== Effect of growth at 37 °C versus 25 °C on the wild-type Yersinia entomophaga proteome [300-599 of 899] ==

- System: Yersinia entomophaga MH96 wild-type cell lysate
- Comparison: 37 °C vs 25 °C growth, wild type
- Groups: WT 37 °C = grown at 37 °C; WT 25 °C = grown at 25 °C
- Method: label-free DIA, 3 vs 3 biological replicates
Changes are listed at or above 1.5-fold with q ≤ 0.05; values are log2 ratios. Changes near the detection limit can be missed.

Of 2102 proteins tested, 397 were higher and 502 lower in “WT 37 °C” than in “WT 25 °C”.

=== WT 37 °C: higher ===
bioH: +1.3, 3/3 agree; PL78_17075: +1.3, 3/3 agree; gcvH: +1.3, 3/3 agree; rihA: +1.3, 3/3 agree; PL78_11040: +1.3, 3/3 agree; copA: +1.3, 3/3 agree; uxaC: +1.3, 3/3 agree; PL78_00820: +1.3, 3/3 agree; PL78_01935: +1.2, 3/3 agree; PL78_18970: +1.2, 3/3 agree; PL78_12275: +1.2, 3/3 agree.
PL78_10800: +1.2, 3/3 agree; frsA: +1.2, 3/3 agree; tatB: +1.2, 3/3 agree; PL78_08075: +1.2, 3/3 agree; pflA: +1.2, 3/3 agree; pgk: +1.2, 3/3 agree; argB: +1.2, 3/3 agree; PL78_18050: +1.2, 3/3 agree; hscB: +1.2, 3/3 agree; PL78_16035: +1.2, 3/3 agree; mdoG: +1.2, 3/3 agree.
hisD: +1.2, 3/3 agree; PL78_10315: +1.2, 3/3 agree; PL78_12015: +1.2, 3/3 agree; PL78_08195: +1.2, 3/3 agree; PL78_05970: +1.2, 3/3 agree; tuf: +1.2, 3/3 agree; PL78_01480: +1.2, 3/3 agree; PL78_16565: +1.2, 3/3 agree; glmM: +1.2, 3/3 agree; PL78_09980: +1.2, 3/3 agree; nagA: +1.2, 3/3 agree.
PL78_10565: +1.2, 3/3 agree; PL78_10480: +1.2, 3/3 agree; PL78_00005: +1.2, 3/3 agree; PL78_10250: +1.1, 3/3 agree; PL78_01400: +1.1, 3/3 agree; pspF: +1.1, 3/3 agree; ygfZ: +1.1, 3/3 agree; dtd: +1.1, 3/3 agree; fmt: +1.1, 3/3 agree; PL78_03675: +1.1, 3/3 agree; PL78_02905: +1.1, 3/3 agree.
PL78_05885: +1.1, 3/3 agree; PL78_07275: +1.1, 3/3 agree; PL78_09775: +1.1, 3/3 agree; PL78_18615: +1.1, 3/3 agree; PL78_06445: +1.1, 3/3 agree; PL78_07355: +1.1, 3/3 agree; luxS: +1.1, 3/3 agree; napA: +1.1, 3/3 agree; PL78_14470: +1.1, 3/3 agree; PL78_05765: +1.1, 3/3 agree; rbsD: +1.1, 3/3 agree.
PL78_16010: +1.1, 3/3 agree; groES: +1.1, 3/3 agree; PL78_10375: +1.1, 3/3 agree; groEL: +1.1, 3/3 agree; plsX: +1.1, 3/3 agree; bcp: +1.1, 3/3 agree; trxA: +1.1, 3/3 agree; coaE: +1.1, 3/3 agree; PL78_05930: +1.0, 3/3 agree; gltB: +1.0, 3/3 agree; glpK: +1.0, 3/3 agree.
PL78_15710: +1.0, 3/3 agree; PL78_06480: +1.0, 3/3 agree; tusA: +1.0, 3/3 agree; pdxJ: +1.0, 3/3 agree; PL78_11085: +1.0, 3/3 agree; PL78_11535: +1.0, 3/3 agree; ribH: +1.0, 3/3 agree; PL78_13295: +1.0, 3/3 agree; PL78_04965: +1.0, 3/3 agree; PL78_00300: +1.0, 3/3 agree; zwf: +1.0, 3/3 agree.
PL78_18635: +1.0, 3/3 agree; PL78_18035: +1.0, 3/3 agree; pxpA: +1.0, 3/3 agree; gpmA: +1.0, 3/3 agree; PL78_18620: +1.0, 3/3 agree; PL78_01840: +1.0, 3/3 agree; PL78_07215: +1.0, 3/3 agree; cdh: +1.0, 3/3 agree; clpB: +1.0, 3/3 agree; eco: +1.0, 3/3 agree; PL78_01775: +1.0, 3/3 agree.
cutC: +1.0, 3/3 agree; nudC: +1.0, 3/3 agree; rpe: +1.0, 3/3 agree; fhs: +1.0, 3/3 agree; idnK: +1.0, 3/3 agree; PL78_13670: +1.0, 3/3 agree; PL78_10700: +1.0, 3/3 agree; PL78_11885: +1.0, 3/3 agree; purF: +1.0, 3/3 agree; corA: +1.0, 3/3 agree; purD: +0.9, 3/3 agree.
PL78_16020: +0.9, 3/3 agree; PL78_04485: +0.9, 3/3 agree; PL78_01330: +0.9, 3/3 agree; dapB: +0.9, 3/3 agree; PL78_05285: +0.9, 3/3 agree; PL78_10405: +0.9, 3/3 agree; argG: +0.9, 3/3 agree; PL78_15785: +0.9, 3/3 agree; PL78_16425: +0.9, 3/3 agree; PL78_05050: +0.9, 3/3 agree; PL78_13465: +0.9, 3/3 agree.
tdh: +0.9, 3/3 agree; dapE: +0.9, 3/3 agree; mqo: +0.9, 3/3 agree; pepB: +0.9, 3/3 agree; folB: +0.9, 3/3 agree; PL78_04730: +0.9, 3/3 agree; PL78_05830: +0.9, 3/3 agree; PL78_14640: +0.9, 3/3 agree; PL78_02385: +0.9, 3/3 agree; PL78_01750: +0.9, 3/3 agree; cysS: +0.9, 3/3 agree.
PL78_13550: +0.9, 3/3 agree; tolB: +0.9, 3/3 agree; mtnB: +0.9, 3/3 agree; PL78_09370: +0.9, 3/3 agree; PL78_08670: +0.9, 3/3 agree; zapB: +0.9, 3/3 agree; purN: +0.9, 3/3 agree; thrB: +0.9, 3/3 agree; ndk: +0.9, 3/3 agree; nhaA: +0.9, 3/3 agree; PL78_14400: +0.9, 3/3 agree.
PL78_16495: +0.9, 3/3 agree; fumC: +0.8, 3/3 agree; rpiA: +0.8, 3/3 agree; PL78_16440: +0.8, 3/3 agree; iscR: +0.8, 3/3 agree; speD: +0.8, 3/3 agree; recD: +0.8, 3/3 agree; PL78_05450: +0.8, 3/3 agree; PL78_05680: +0.8, 3/3 agree; tbpA: +0.8, 3/3 agree; PL78_19180: +0.8, 3/3 agree.
glmU: +0.8, 3/3 agree; PL78_07455: +0.8, 3/3 agree; zipA: +0.8, 3/3 agree; PL78_02415: +0.8, 3/3 agree; PL78_17860: +0.8, 3/3 agree; PL78_05655: +0.8, 3/3 agree; recC: +0.8, 3/3 agree.

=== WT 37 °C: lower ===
pagP: -2.1, 3/3 agree; PL78_16910: -2.1, 2/2 agree; ftsQ: -2.1, 3/3 agree; PL78_06615: -2.0, 3/3 agree; PL78_18000: -2.0, 3/3 agree; PL78_01375: -2.0, 3/3 agree; PL78_04190: -2.0, 2/2 agree; PL78_17210: -2.0, 3/3 agree; artP: -2.0, 2/2 agree; trhO: -2.0, 3/3 agree; rpsS: -2.0, 3/3 agree; PL78_17425: -2.0, 2/2 agree; rpsM: -1.9, 3/3 agree; PL78_04680: -1.9, 3/3 agree; PL78_13000: -1.9, 2/2 agree; PL78_18710: -1.9, 3/3 agree; PL78_14040: -1.9, 3/3 agree; PL78_18200: -1.9, 3/3 agree.
prmB: -1.9, 3/3 agree; PL78_16190: -1.9, 3/3 agree; PL78_02505: -1.9, 3/3 agree; arnB: -1.9, 3/3 agree; PL78_12135: -1.9, 3/3 agree; PL78_08355: -1.9, 3/3 agree; PL78_03205: -1.8, 3/3 agree; PL78_09745: -1.8, 3/3 agree; cysD: -1.8, 3/3 agree; PL78_17540: -1.8, 2/2 agree; PL78_04160: -1.8, 2/2 agree; PL78_13400: -1.8, 3/3 agree; PL78_19055: -1.8, 3/3 agree; pdxY: -1.8, 3/3 agree; rplX: -1.8, 3/3 agree; murD: -1.8, 3/3 agree; PL78_18380: -1.8, 3/3 agree; fadE: -1.8, 3/3 agree.
PL78_00715: -1.8, 3/3 agree; PL78_00900: -1.7, 3/3 agree; srmB: -1.7, 3/3 agree; PL78_15065: -1.7, 3/3 agree; PL78_14140: -1.7, 3/3 agree; rplM: -1.7, 3/3 agree; queA: -1.7, 3/3 agree; rnhA: -1.7, 3/3 agree; PL78_02500: -1.7, 3/3 agree; PL78_04970: -1.7, 3/3 agree; PL78_07080: -1.7, 3/3 agree; rpsO: -1.7, 3/3 agree; PL78_14175: -1.7, 3/3 agree; PL78_10335: -1.7, 3/3 agree; PL78_11520: -1.7, 3/3 agree; PL78_08515: -1.7, 3/3 agree; zntB: -1.7, 3/3 agree; rhlB: -1.7, 3/3 agree.
PL78_01345: -1.7, 3/3 agree; PL78_17990: -1.6, 3/3 agree; PL78_15700: -1.6, 3/3 agree; PL78_04665: -1.6, 3/3 agree; PL78_03260: -1.6, 3/3 agree; PL78_07095: -1.6, 3/3 agree; rplP: -1.6, 3/3 agree; PL78_15610: -1.6, 3/3 agree; dcuC: -1.6, 3/3 agree; astD: -1.6, 3/3 agree; PL78_09210: -1.6, 2/2 agree; mltG: -1.6, 3/3 agree; rpoS: -1.6, 3/3 agree; PL78_09685: -1.6, 2/2 agree; PL78_11655: -1.6, 3/3 agree; PL78_04980: -1.6, 3/3 agree; murB: -1.6, 3/3 agree; PL78_00030: -1.6, 3/3 agree.
uup: -1.5, 3/3 agree; rpsH: -1.5, 3/3 agree; ftsI: -1.5, 3/3 agree; PL78_13635: -1.5, 3/3 agree; rplR: -1.5, 3/3 agree; PL78_15490: -1.5, 3/3 agree; rplD: -1.5, 3/3 agree; malT: -1.5, 3/3 agree; rplY: -1.5, 3/3 agree; PL78_05075: -1.5, 3/3 agree; rpsI: -1.5, 3/3 agree; mnmG: -1.5, 3/3 agree; rpsR: -1.5, 3/3 agree; PL78_05035: -1.5, 2/2 agree; arnT: -1.5, 3/3 agree; PL78_17345: -1.5, 3/3 agree; PL78_12040: -1.5, 3/3 agree; PL78_15920: -1.5, 3/3 agree.
lpxL: -1.5, 3/3 agree; rpsT: -1.4, 3/3 agree; PL78_17455: -1.4, 3/3 agree; rpsG: -1.4, 3/3 agree; PL78_01180: -1.4, 3/3 agree; PL78_09885: -1.4, 3/3 agree; maeA: -1.4, 3/3 agree; PL78_13580: -1.4, 3/3 agree; PL78_18075: -1.4, 3/3 agree; PL78_00015: -1.4, 3/3 agree; ftsW: -1.4, 3/3 agree; PL78_16430: -1.4, 2/2 agree; PL78_01940: -1.4, 3/3 agree; PL78_09025: -1.4, 3/3 agree; PL78_00995: -1.4, 3/3 agree; PL78_06010: -1.4, 3/3 agree; PL78_07085: -1.4, 3/3 agree; PL78_19050: -1.4, 3/3 agree.
folA: -1.4, 3/3 agree; PL78_07990: -1.4, 3/3 agree; glnQ: -1.4, 3/3 agree; PL78_04350: -1.4, 3/3 agree; cheB: -1.3, 3/3 agree; PL78_13180: -1.3, 3/3 agree; rnd: -1.3, 3/3 agree; rplC: -1.3, 3/3 agree; rluD: -1.3, 3/3 agree; truB: -1.3, 3/3 agree; PL78_15220: -1.3, 3/3 agree; PL78_02005: -1.3, 3/3 agree; PL78_03185: -1.3, 3/3 agree; PL78_14090: -1.3, 3/3 agree; PL78_12195: -1.3, 3/3 agree; rplE: -1.3, 3/3 agree; clpA: -1.3, 3/3 agree; PL78_17375: -1.3, 3/3 agree.
PL78_05695: -1.3, 3/3 agree; PL78_10725: -1.3, 3/3 agree; PL78_17100: -1.3, 3/3 agree; PL78_03685: -1.3, 3/3 agree; metE: -1.3, 3/3 agree; rpsP: -1.3, 3/3 agree; ruvB: -1.3, 3/3 agree; nanT: -1.3, 3/3 agree; PL78_15495: -1.3, 3/3 agree; thiI: -1.3, 3/3 agree; PL78_07480: -1.3, 3/3 agree; dctA: -1.3, 3/3 agree; uvrC: -1.3, 2/2 agree; rpsC: -1.3, 3/3 agree; PL78_18315: -1.2, 2/2 agree; PL78_18545: -1.2, 3/3 agree; PL78_02450: -1.2, 3/3 agree; aroL: -1.2, 3/3 agree.
xni: -1.2, 3/3 agree; arnC: -1.2, 3/3 agree; mepA: -1.2, 3/3 agree; arnA: -1.2, 3/3 agree; PL78_15375: -1.2, 3/3 agree; PL78_12400: -1.2, 3/3 agree.